== Amuc_1684, TonB-dependent receptor, Akkermansia muciniphila ==

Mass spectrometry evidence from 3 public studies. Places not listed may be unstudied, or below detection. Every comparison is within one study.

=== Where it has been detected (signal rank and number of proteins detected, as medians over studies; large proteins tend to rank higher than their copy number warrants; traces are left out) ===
feces (Mus musculus with Bacteroides caecimuris with Akkermansia muciniphila); rank 230 of 3900 (1 study)
cultured cells; rank 300 of 570 (2 studies, 140 to 470)

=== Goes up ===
added Akkermansia muciniphila vs Bacteroides caecimuris alone, in control mice — feces of gnotobiotic mice colonized with Bacteroides caecimuris — quantified only in wild type, +Akkermansia (n=6)
added Akkermansia muciniphila vs Bacteroides caecimuris alone, in Hsp60-deleted mice — feces of gnotobiotic mice colonized with Bacteroides caecimuris — quantified only in Hsp60 deletion, +Akkermansia (n=6)